== Mus musculus Dpm1 – Dolichol-phosphate mannosyltransferase subunit 1 (entries 1 to 168 of 337) ==

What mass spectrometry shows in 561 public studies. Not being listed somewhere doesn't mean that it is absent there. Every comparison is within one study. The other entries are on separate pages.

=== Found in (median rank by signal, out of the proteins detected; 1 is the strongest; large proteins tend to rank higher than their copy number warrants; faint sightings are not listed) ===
T-cell blasts  rank 410 of 4100 (1 study)
MIN6 cells  rank 720 of 5600 (2 studies, 630 to 800)
liver-recruited macrophages  rank 750 of 4600 (1 study)
gonadal white adipocytes  rank 980 of 7600 (1 study)
pancreas  rank 800 of 4800 (4 studies, 520 to 1300)
KP-1 cells  rank 720 of 3600 (1 study)
adipose tissue  rank 1000 of 6500 (1 study)
leukemia stem cells  rank 1000 of 6100 (2 studies, 860 to 1200)
hepatoma cells  rank 1200 of 8600 (1 study)
lung adenocarcinoma cells  rank 1000 of 5500 (1 study)
muscle-tendon junction  rank 820 of 3400 (1 study)
Hoxb8-derived neutrophils  rank 890 of 3900 (1 study)
hematopoietic progenitor cells  rank 1200 of 6600 (1 study)
thymus  rank 1300 of 7800 (3 studies, 1200 to 1400)
pancreatic islets  rank 1100 of 5700 (6 studies, 730 to 1300)
Hoxb8 progenitor cells  rank 990 of 4800 (1 study)
activated B cells  rank 1300 of 7800 (2 studies, 1200 to 1400)
macrophages  rank 1100 of 5500 (2 studies, 920 to 1300)
BV-2 cells  rank 1200 of 6100 (4 studies, 1100 to 1600)
splenic red pulp macrophages  rank 1300 of 6400 (1 study)
submandibular gland  rank 980 of 3900 (1 study)
thoracic aorta  rank 1400 of 7900 (1 study)
cancer-associated fibroblasts  rank 1200 of 5500 (1 study)
forebrain  rank 1400 of 7600 (1 study)
KPK cells  rank 980 of 3700 (1 study)
spinal cord macrophages  rank 1500 of 8400 (1 study)
activated CD4+ T cells  rank 1100 of 4600 (2 studies, 1100 to 1200)
marginal zone B cells  rank 1200 of 4900 (1 study)
splenic marginal zone B cells  rank 1200 of 4900 (1 study)
spleen B cells  rank 1300 of 5900 (2 studies, 1100 to 1500)
subcutaneous adipose tissue  rank 1600 of 8700 (1 study)
immortalized macrophages  rank 1200 of 4900 (1 study)
late 2-cell embryo  rank 1200 of 5200 (2 studies, 1200 to 1300)
gonadal adipose tissue  rank 1400 of 6400 (1 study)
primary hepatocytes  rank 1200 of 4900 (2 studies, 680 to 1700)
nucleus pulposus  rank 1100 of 4300 (1 study)
natural killer cells  rank 1200 of 4600 (2 studies, 790 to 1500)
cultured microglia  rank 1500 of 7000 (1 study)
MEF cells  rank 1200 of 5100 (1 study)
visceral adipose tissue  rank 1600 of 8700 (1 study)
skin  rank 1300 of 5400 (2 studies, 1100 to 1500)
podocytes  rank 1300 of 5500 (2 studies, 1100 to 1500)
Paneth cells (Mus musculus with Salmonella enterica)  rank 1200 of 4600 (1 study)
Neuro-2a cells  rank 1300 of 5200 (4 studies, 940 to 2200)
MII oocytes  rank 1300 of 5200 (3 studies, 1200 to 1600)
intestinal crypt (Paneth cell-enriched)  rank 580 of 1000 (1 study)
late 1-cell embryo  rank 1300 of 5200 (2 studies, 1200 to 1500)
intestinal crypts  rank 1100 of 3800 (2 studies, 880 to 1400)
lymph node fibroblastic reticular cells  rank 980 of 2800 (1 study)
alveolar macrophages  rank 1200 of 4000 (1 study)
embryonic fibroblasts  rank 1500 of 6400 (21 studies, middle half 1300 to 2300)
sublingual gland  rank 1200 of 3900 (1 study)
gastric epithelial cells  rank 1300 of 4400 (1 study)
subcutaneous white adipose tissue  rank 1500 of 6100 (3 studies, 1300 to 1500)
EpH4 cells  rank 810 of 1800 (1 study)
B16 cells  rank 1400 of 5600 (1 study)
RAW264.7 cells  rank 1300 of 4900 (5 studies, 950 to 2000)
CD8+ T cells  rank 1600 of 6700 (11 studies, middle half 1300 to 2500)
paw skin  rank 1600 of 6900 (2 studies, 1400 to 1800)
γδT17 cells  rank 1500 of 6100 (1 study)
muscle stem cells  rank 1500 of 5900 (2 studies, 990 to 2000)
cortex  rank 1600 of 6700 (1 study)
naive CD4+ T cells  rank 1200 of 3800 (3 studies, 840 to 1600)
glomerulus  rank 1300 of 4200 (3 studies, 760 to 2200)
small cell lung cancer cells  rank 1500 of 5700 (1 study)
stomach  rank 1700 of 7700 (3 studies, 1200 to 3000)
pancreatic cancer organoids  rank 1400 of 5100 (1 study)
hippocampal neurons  rank 1700 of 7300 (2 studies, 1300 to 2100)
J774A.1 cells  rank 1600 of 5900 (1 study)
Paneth cells  rank 1400 of 4600 (1 study)
4-cell embryo  rank 1200 of 3600 (2 studies, 1100 to 1400)
orthotopic ovarian tumor  rank 620 of 930 (1 study)
spleen T cells  rank 1200 of 3300 (1 study)
peritoneal macrophages  rank 1700 of 6800 (1 study)
intestinal epithelial cells  rank 1800 of 7300 (1 study)
immortalized bone marrow-derived macrophages  rank 1600 of 5700 (2 studies, 1500 to 1600)
lacrimal gland  rank 800 of 1500 (1 study)
cortical thymic epithelial cells  rank 1100 of 2900 (1 study)
Hoxb8-derived macrophages  rank 1500 of 5100 (2 studies, 1400 to 1600)
mast cells  rank 1700 of 6600 (1 study)
bone marrow-derived dendritic cells (Mus musculus with Murine coronavirus)  rank 1100 of 2600 (1 study)
microglia  rank 1700 of 6000 (9 studies, middle half 1400 to 2000)
epididymal white adipose tissue  rank 1600 of 5500 (4 studies, 1200 to 1800)
astrocytes  rank 1800 of 6800 (2 studies)
ovary  rank 1800 of 6900 (2 studies, 1600 to 2100)
forebrain excitatory neurons  rank 1500 of 4700 (1 study)
forepaw  rank 1300 of 3500 (1 study)
lung fibroblasts  rank 1900 of 7100 (1 study)
inhibitory forebrain neurons  rank 1400 of 3800 (1 study)
kidney glomerulus  rank 2100 of 8800 (1 study)
tendon  rank 1300 of 3600 (1 study)
Hepa 1-6 cells  rank 1800 of 6100 (2 studies, 1600 to 1900)
bone marrow  rank 2000 of 7600 (2 studies, 1900 to 2000)
colon epithelium (Mus musculus with Citrobacter rodentium)  rank 1800 of 6300 (1 study)
large intestine  rank 2000 of 7300 (1 study)
blastocyst  rank 1500 of 4300 (4 studies, 1300 to 2500)
glomerular endothelial cells  rank 1500 of 4000 (1 study)
mesangial cells  rank 1400 of 3500 (1 study)
MH22a cells  rank 1800 of 6300 (1 study)
bone marrow-derived macrophages  rank 1700 of 5600 (10 studies, middle half 1500 to 2100)
cerebral microvessels  rank 1100 of 2300 (1 study)
glomeruli  rank 2300 of 9700 (1 study)
jejunum  rank 1900 of 6700 (2 studies, 1800 to 2100)
spleen  rank 1900 of 6300 (12 studies, middle half 1500 to 2100)
IMG microglial cells  rank 2100 of 7700 (2 studies, 2000 to 2100)
hepatocytes  rank 1700 of 4900 (4 studies, 670 to 2500)
Th2 cells  rank 2000 of 7200 (2 studies, 780 to 3200)
cortical cultures  rank 1500 of 4200 (1 study)
small intestine  rank 1800 of 6000 (2 studies, 1300 to 2400)
pancreatic epithelial cells  rank 1800 of 5400 (1 study)
pericytes  rank 1700 of 5000 (1 study)
induced regulatory T cells  rank 1500 of 3800 (1 study)
skin fibroblasts  rank 1800 of 5400 (1 study)
cortical neurons  rank 1800 of 5800 (6 studies, 1500 to 4400)
brain endothelial cells  rank 1700 of 4900 (4 studies, 1200 to 1900)
cardiomyocytes  rank 1800 of 5500 (1 study)
CD4+ T cells  rank 2000 of 6600 (8 studies, middle half 1800 to 2400)
primary neurons  rank 2400 of 9200 (1 study)
CT26 cells  rank 1100 of 2100 (1 study)
sperm  rank 1600 of 4200 (3 studies, 860 to 1800)
cardiac outflow tract  rank 2000 of 6200 (1 study)
cytotoxic T cells  rank 2000 of 6600 (5 studies, 2000 to 2700)
small intestine epithelium  rank 1600 of 4200 (2 studies, 1400 to 1800)
back skin  rank 1500 of 3600 (1 study)
brown adipose tissue  rank 1800 of 4700 (8 studies, middle half 1500 to 2400)
back skin dermis  rank 1100 of 1900 (1 study)
neural retina  rank 2000 of 6200 (2 studies, 1700 to 2400)
T cells  rank 2000 of 6100 (3 studies, 1400 to 2200)
mixed forebrain culture  rank 1500 of 3300 (1 study)
intestinal organoids  rank 1900 of 5300 (2 studies, 1600 to 2200)
retina  rank 1700 of 4500 (9 studies, middle half 1400 to 2400)
fibroblasts  rank 2100 of 6400 (2 studies, 1900 to 2300)
tenocytes  rank 2100 of 6200 (1 study)
C2C12 myotubes  rank 1600 of 3800 (3 studies, 750 to 2100)
C2C12 cells  rank 2100 of 6100 (2 studies, 1700 to 2400)
ear dermis  rank 1200 of 2000 (1 study)
proximal colon  rank 2000 of 5900 (1 study)
soleus muscle  rank 1900 of 5000 (3 studies, 1900 to 2200)
naive CD8+ T cells  rank 1800 of 4700 (2 studies, 1300 to 2300)
aortic root  rank 1300 of 2400 (1 study)
liver  rank 1900 of 5100 (73 studies, middle half 1700 to 2400)
Y1 cells  rank 1600 of 3400 (1 study)
bone marrow-derived dendritic cells  rank 1500 of 2900 (2 studies, 1100 to 1800)
round spermatids  rank 2100 of 6100 (2 studies, 2100 to 2200)
LM3 cells  rank 2100 of 5800 (1 study)
pancreatic cancer cells  rank 2300 of 7100 (1 study)
forearm bone  rank 2200 of 6400 (1 study)
bEnd.3 cells  rank 2000 of 5300 (2 studies, 1600 to 2400)
cardiac endothelial cells  rank 1300 of 2100 (1 study)
lung  rank 2100 of 5800 (17 studies, middle half 1200 to 2300)
calvaria  rank 1900 of 4600 (1 study)
AML12 cells  rank 1800 of 4100 (3 studies, 1500 to 2100)
neuroblastoma tumor  rank 2500 of 8200 (2 studies, 1500 to 3500)
ileum  rank 2200 of 6100 (1 study)
cerebellum  rank 2200 of 6300 (6 studies, 1500 to 2900)
colon  rank 1700 of 3900 (9 studies, middle half 1600 to 2000)
kidney  rank 2000 of 5200 (19 studies, middle half 1700 to 2500)
cortical cultures (Mus musculus with Human alphaherpesvirus 1)  rank 1800 of 4100 (1 study)
B cells  rank 2300 of 6800 (2 studies, 1400 to 3200)
NIH-3T3 cells  rank 1800 of 4300 (7 studies, 820 to 2100)
colon epithelial cells  rank 2000 of 4700 (5 studies, 1000 to 2800)
distal colon  rank 2200 of 6000 (1 study)
oocytes  rank 1700 of 3600 (4 studies, 1300 to 1900)
intestine  rank 2500 of 7800 (2 studies, 2500 to 2600)
superior mesenteric artery  rank 1400 of 2400 (1 study)
BMA3.1A7 cells  rank 2100 of 5500 (1 study)
blood progenitor cells  rank 2600 of 8300 (1 study)
skeletal muscle  rank 2100 of 5200 (4 studies, 950 to 3500)